Sus scrofa Flavin-containing monooxygenase (FMO5) [F1SDB7]

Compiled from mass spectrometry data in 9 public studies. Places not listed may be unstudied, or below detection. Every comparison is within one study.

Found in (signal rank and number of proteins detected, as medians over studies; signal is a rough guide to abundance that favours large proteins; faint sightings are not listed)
- kidney	no. 600 of 3300 (1 study)
- lung	no. 890 of 4600 (1 study)
- lung	no. 1600 of 6100 (1 study)
- liver	no. 1300 of 3700 (2 studies, 230 to 2500)
- endometrium	no. 1900 of 5100 (1 study)
- cecum	no. 2000 of 3500 (1 study)
- lung upper lobe	no. 1800 of 2900 (1 study)
- lung lower lobe	no. 2100 of 3200 (1 study)

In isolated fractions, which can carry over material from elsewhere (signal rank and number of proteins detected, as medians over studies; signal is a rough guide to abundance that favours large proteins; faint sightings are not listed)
- liver, microsomes	no. 480 of 1600 (1 study)